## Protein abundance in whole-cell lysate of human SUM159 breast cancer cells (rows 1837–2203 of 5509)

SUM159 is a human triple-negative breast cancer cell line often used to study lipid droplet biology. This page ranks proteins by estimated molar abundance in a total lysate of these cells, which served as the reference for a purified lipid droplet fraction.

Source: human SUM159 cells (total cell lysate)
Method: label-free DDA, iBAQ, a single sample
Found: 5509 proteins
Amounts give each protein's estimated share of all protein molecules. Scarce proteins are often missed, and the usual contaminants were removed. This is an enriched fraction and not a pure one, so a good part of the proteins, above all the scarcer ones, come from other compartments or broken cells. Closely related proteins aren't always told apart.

Symbol,Amount (ppm),Annotated in
PLAA,53,nucleus and cytoplasm
USO1,53,cytoplasm and cytosol
NAE1,53,cell membrane
WDR43,53,nucleus and nucleolus
UTP18,53,nucleus and nucleolus
HSPA4L,53,cytoplasm and nucleus
PPAN,53,nucleus and nucleolus
PLOD3,53,rough endoplasmic reticulum and endoplasmic reticulum
ASNS,53,
UBE2V2,53,
HEXA,53,lysosome
NTPCR,53,
EXOSC5,53,nucleus and nucleolus
GOLPH3,52,Golgi and mitochondrion
MRPL47,52,mitochondrion
ARPC1B,52,cytoplasm and cytoskeleton
RWDD1,52,
GRSF1,52,mitochondrion and cytoplasm
PCYT1A,52,cytoplasm and cytosol
MRPL13,52,mitochondrion
MRPL19,52,mitochondrion
MAPK14,52,cytoplasm and nucleus
DCPS,52,cytoplasm and nucleus
GIPC1,52,cytoplasm and membrane
CLNS1A,52,cytoplasm and cytosol
CTBP1,52,cytoplasm and nucleus
P3H1,52,endoplasmic reticulum and secreted
CSPG4,52,cell membrane and apical cell membrane
CARHSP1,52,cytoplasm and p-body
MRPL21,52,mitochondrion
PIN4,52,nucleus and nucleolus
SDF4,52,Golgi and cytoplasm
SCCPDH,51,
PTCD3,51,mitochondrion
KRR1,51,nucleus and nucleolus
NDUFB4,51,mitochondrion
UBE2C,51,
GSN,51,cytoplasm and cytoskeleton
HGH1,51,
GGCT,51,
FCF1,51,nucleus and nucleolus
ZRANB2,51,nucleus
PTPN11,51,cytoplasm and nucleus
MTPN,51,cytoplasm and nucleus
ECHDC1,51,cytoplasm and cytosol
RELA,51,nucleus and cytoplasm
PDCD4,51,nucleus and cytoplasm
DNAJC13,51,early endosome and early endosome membrane
PITHD1,51,cytoplasm
HIGD1A,51,mitochondrion
WDR82,51,nucleus and chromosome
MRPS21,51,mitochondrion
DNAJA3,51,mitochondrion and cytoplasm
GMPR2,51,
CUL4B,51,cytoplasm and nucleus
RIOX2,51,nucleus and nucleolus
OGT,51,nucleus and cytoplasm
BCAT1,50,cytoplasm
THEM6,50,secreted
TAGLN,50,cytoplasm
SPC25,50,nucleus and chromosome
ITGA5,50,cell membrane and cell junction
NDUFS7,50,mitochondrion
PCID2,50,cytoplasm and nucleus
PLP2,50,membrane
ACO1,50,cytoplasm and cytosol
DCAF13,50,nucleus and nucleolus
LGALSL,50,
DDX24,50,cytoplasm and nucleus
NUMA1,50,nucleus and nucleoplasm
HEXB,50,lysosome and cytoplasmic vesicle
ACADSB,50,mitochondrion
LAMP2,50,lysosome and endosome membrane
PON2,50,membrane
ATE1,50,nucleus and cytoplasm
ARMC6,50,
NUP205,49,nucleus and nuclear pore complex
ACIN1,49,nucleus and nucleoplasm
RBM17,49,nucleus
MRM3,49,mitochondrion
SCRN1,49,cytoplasm
VPS4B,49,late endosome membrane
RPF1,49,nucleus and nucleolus
DCTD,49,
RPL26L1,49,
SNX1,49,endosome membrane and Golgi
ZNF326,49,nucleus
THOC3,49,nucleus
POLR2J/POLR2J3/POLR2J2,49,nucleus
TMBIM1,49,membrane and lysosome
EXOSC8,49,cytoplasm and nucleus
AKR1D1,49,cytoplasm
CMC1,49,mitochondrion
NPC2,49,secreted and endoplasmic reticulum
ARHGEF2,49,cytoplasm and cytoskeleton
FAF1,48,nucleus
LAMTOR5,48,lysosome and cytoplasm
SPTLC1,48,endoplasmic reticulum
SH3GLB2,48,cytoplasm
PPP1R7,48,nucleus
CDK2,48,cytoplasm and cytoskeleton
CD81,48,cell membrane and basolateral cell membrane
UQCC2,48,mitochondrion
RRP1,48,nucleus and nucleolus
HDAC1,48,nucleus
KIFBP,48,cytoplasm and cytoskeleton
NDUFV1,48,mitochondrion
SMC3,48,nucleus and chromosome
SSU72,48,nucleus and cytoplasm
NDRG3,48,
HEBP1,48,cytoplasm
TAP2,48,endoplasmic reticulum
HEATR1,48,nucleus and nucleolus
JUP,48,cell junction and adherens junction
ATP6V1H,48,cytoplasmic vesicle and clathrin-coated vesicle membrane
DDX23,48,nucleus and chromosome
COX20,48,mitochondrion
DNAJC2,48,nucleus and cytoplasm
PCYOX1,48,lysosome
CHMP1B,48,cytoplasm and cytosol
RAD50,48,nucleus and chromosome
MRPS35,48,mitochondrion
TMEM11,48,mitochondrion
WBP11,47,nucleus and cytoplasm
NUP155,47,nucleus and nuclear pore complex
DDX56,47,nucleus and nucleolus
HSDL2,47,peroxisome and mitochondrion
NOC4L,47,nucleus and nucleolus
TIMM23/TIMM23B,47,mitochondrion
DIS3,47,cytoplasm and nucleus
PRKRA,47,cytoplasm and perinuclear region
SMARCA4,47,nucleus
NDUFB6,47,mitochondrion
LRRFIP1,47,nucleus and cytoplasm
SH3BGRL,47,cytoplasm and cytosol
NCAPH,47,nucleus and cytoplasm
TPX2,47,nucleus and cytoplasm
CUTA,47,
UBE2D1,47,cytoplasm
PIN1,47,nucleus and cytoplasm
ATP6V1D,47,membrane and cytoplasmic vesicle
C8orf33,47,
NCAPG,46,nucleus and cytoplasm
EPB41L2,46,
ACAA1,46,peroxisome
FAM136A,46,
MPC1,46,mitochondrion
RWDD4,46,
MRPL23,46,mitochondrion
AAAS,46,nucleus and nuclear pore complex
GADD45GIP1,46,mitochondrion and nucleus
ENOPH1,46,cytoplasm and nucleus
SNAP23,46,cell membrane and synapse
EMC3,46,endoplasmic reticulum
NOB1,46,nucleus
HIBCH,46,mitochondrion
SNX5,46,endosome and early endosome
EXOSC9,46,cytoplasm and nucleus
NDUFA10,46,mitochondrion
POLR1D,46,nucleus and nucleolus
CTBP2,46,nucleus and synapse
APAF1,46,cytoplasm
RACGAP1,46,nucleus and cytoplasm
ISOC1,46,
PPAT,46,
ACBD3,45,Golgi and mitochondrion
ALDH1B1,45,mitochondrion
SCFD1,45,cytoplasm and endoplasmic reticulum
LAMTOR1,45,lysosome and late endosome membrane
PTGES2,45,Golgi and cytoplasm
MCFD2,45,endoplasmic reticulum and Golgi
POP1,45,nucleus and nucleolus
MRPL28,45,mitochondrion
NOL10,45,nucleus and nucleolus
MAD2L1,45,nucleus and chromosome
PITPNA,45,cytoplasm and nucleus
EMC2,45,endoplasmic reticulum
DAZAP1,45,cytoplasm and nucleus
RAB34,45,cytoplasm and Golgi
CHERP,45,cytoplasm and perinuclear region
MAVS,45,mitochondrion and peroxisome
GMPPB,45,cytoplasm
TMX3,45,endoplasmic reticulum
SRRM1,45,nucleus
FLOT1,45,cell membrane and endosome
EXOSC10,44,cytoplasm and nucleus
AARSD1,44,cytoplasm
ATAD1,44,mitochondrion and peroxisome
RTCA,44,nucleus and nucleoplasm
MRPS9,44,mitochondrion
TTC4,44,nucleus and nucleoplasm
CD2BP2,44,cytoplasm and nucleus
POLE3,44,nucleus
PELP1,44,nucleus and nucleolus
PRPF38A,44,nucleus
RPL22L1,44,
ENG,44,cell membrane
GUK1,44,photoreceptor inner segment and cytoplasm
RCN3,44,endoplasmic reticulum
RFC3,44,nucleus
GMDS,44,
DDX54,44,nucleus and nucleolus
PML,43,nucleus and nucleoplasm
ATP6AP1,43,endoplasmic reticulum and cytoplasmic vesicle
RFC5,43,nucleus
ARHGEF1,43,cytoplasm and membrane
SF3B4,43,nucleus
TBCE,43,cytoplasm and cytoskeleton
CAVIN2,43,cytoplasm and cytosol
RBM22,43,nucleus and cytoplasm
RIC8A,43,cytoplasm and cell cortex
HMBS,43,cytoplasm and cytosol
DYNC1LI2,43,cytoplasm and cytoskeleton
BRK1,43,cytoplasm and cytoskeleton
JAGN1,43,endoplasmic reticulum
BAG6,43,cytoplasm and cytosol
FTO,43,nucleus and cytoplasm
MARCKSL1,43,cytoplasm and cytoskeleton
HSPA14,43,cytoplasm and cytosol
FAHD1,42,mitochondrion and cytoplasm
APIP,42,cytoplasm
AHNAK2,42,nucleus
LSM12,42,cytoplasm
STX7,42,early endosome membrane
CNOT9,42,nucleus and cytoplasm
CPPED1,42,cytoplasm
RRAS2,42,cell membrane and Golgi
MRE11,42,nucleus and chromosome
ALG1,42,endoplasmic reticulum
MRPL17,42,mitochondrion
NME3,42,mitochondrion and cytoplasm
LANCL1,42,cytoplasm and cell membrane
NUP160,42,nucleus and nuclear pore complex
CUL3,42,nucleus and Golgi
GSPT2,42,cytoplasm
SDC1,42,membrane and secreted
CRKL,42,
PM20D2,42,
DHX36,42,nucleus and cytoplasm
SCAMP2,42,Golgi and recycling endosome membrane
NDUFA9,42,mitochondrion
CDKN2AIPNL,42,
MGST2,42,endoplasmic reticulum and microsome membrane
CEBPZ,41,nucleus
UPP1,41,
MRPS26,41,mitochondrion
MYADM,41,membrane
SOD1,41,cytoplasm and nucleus
NCBP2AS2,41,
CNP,41,membrane and melanosome
ZC3HAV1,41,cytoplasm and nucleus
RRP1B,41,nucleus and nucleolus
COMMD9,41,nucleus and cytoplasmic vesicle
THBS1,41,secreted and cell surface
FLOT2,41,cell membrane and membrane
SLC35B2,41,Golgi
MYO1B,41,
EMC8,41,endoplasmic reticulum
PSMB10,41,cytoplasm and nucleus
RTL8C,41,
CD99L2,41,cell membrane and cell junction
SUPV3L1,41,nucleus and mitochondrion
DAD1,41,endoplasmic reticulum
TP53RK,41,cytoplasm and nucleus
RUBCNL,41,cytoplasmic vesicle and autophagosome membrane
NEMF,41,cytoplasm and cytosol
NDUFAF4,41,mitochondrion and membrane
COPS7A,40,cytoplasm and nucleus
AP1B1,40,Golgi and cytoplasmic vesicle
PPP6R3,40,cytoplasm and nucleus
SS18,40,nucleus
USP39,40,nucleus
SEPTIN8,40,cytoplasm and cytoskeleton
TBL2,40,
ADGRE5,40,cell membrane and secreted
MRPS18C,40,mitochondrion
IMPA2,40,cytoplasm
ELAC2,40,mitochondrion and nucleus
MRPL38,40,mitochondrion
MRPS5,40,mitochondrion
HNRNPH2,40,nucleus and nucleoplasm
PRPF38B,40,nucleus
RANBP2,40,nucleus and nuclear pore complex
RLIG1,40,
CCDC50,40,cytoplasm
ELOVL5/KLHL33,40,endoplasmic reticulum and cell projection
CDIPT,40,endoplasmic reticulum and cell membrane
FAF2,40,cytoplasm and lipid droplet
POLR1G,40,nucleus and nucleolus
YTHDF3,40,cytoplasm and cytosol
NUP37,40,chromosome and centromere
AGFG1,40,nucleus and cytoplasmic vesicle
CHID1,40,secreted and lysosome
SPR,39,cytoplasm
PUDP,39,
DCTN3,39,cytoplasm and cytoskeleton
NCKAP1,39,cell membrane and cell projection
RPE,39,
FNTA,39,
HINT2,39,mitochondrion
RABGGTB,39,
SAR1B,39,endoplasmic reticulum and Golgi
GSDMD,39,cytoplasm and cytosol
KYNU,39,cytoplasm and cytosol
EMC4,39,endoplasmic reticulum
CHMP1A,39,cytoplasm and endosome membrane
MPRIP,39,cytoplasm and cytoskeleton
CXorf38,39,
PHAX,39,nucleus and nucleoplasm
ALG5,39,endoplasmic reticulum
MAP1B,39,cytoplasm and cytoskeleton
TATDN1,39,nucleus
PPCS,39,
TAF15,39,nucleus and cytoplasm
NOL11,38,nucleus and nucleolus
GIMAP2,38,lipid droplet
APOL2,38,cytoplasm
MIPEP,38,mitochondrion
PTP4A2,38,cell membrane and early endosome
BNIP1,38,endoplasmic reticulum and mitochondrion
ACACA,38,cytoplasm and cytosol
ABI1,38,cytoplasm and nucleus
IMPA1,38,cytoplasm
POLDIP3,38,nucleus and cytoplasm
NIPSNAP2,38,mitochondrion
DCTN5,38,cytoplasm and cytoskeleton
CCAR1,38,cytoplasm and perinuclear region
ETHE1,38,cytoplasm and nucleus
PROCR,38,membrane
PRKAG1,38,
SPANXB1,38,cytoplasm and nucleus
SH3GLB1,38,cytoplasm and Golgi
CLPX,38,mitochondrion
MRPS28,38,mitochondrion
IDI1,38,peroxisome
MRPS14,38,mitochondrion
RIDA,38,cytoplasm and nucleus
UGGT1,38,endoplasmic reticulum
POP7,38,nucleus and nucleolus
VPS26B,38,cytoplasm and membrane
ACBD6,38,cytoplasm and nucleus
MPI,38,cytoplasm
PRKACA,38,cytoplasm and cell membrane
NAA35,38,cytoplasm
BRCC3,38,nucleus and cytoplasm
SDHC,38,mitochondrion
EIF1AD,38,nucleus
HAX1,38,mitochondrion and endoplasmic reticulum
HCFC1,38,cytoplasm and nucleus
CDC34,37,cytoplasm and nucleus
AGTRAP,37,endoplasmic reticulum and Golgi
POLD2,37,nucleus
ARL2,37,mitochondrion and cytoplasm
HUWE1,37,cytoplasm and nucleus
PDLIM7,37,cytoplasm and cytoskeleton
GYS1,37,
CYSTM1,37,membrane
CD63,37,cell membrane and lysosome
PARVA,37,cell junction and focal adhesion
ERGIC3,37,endoplasmic reticulum and Golgi
RHOT2,37,mitochondrion
MTCH1,37,mitochondrion
ZFR,37,nucleus and cytoplasm
PFKL,37,cytoplasm
PYCR1,37,mitochondrion
UNC45A,37,cytoplasm and perinuclear region
ARL8A,37,late endosome membrane and lysosome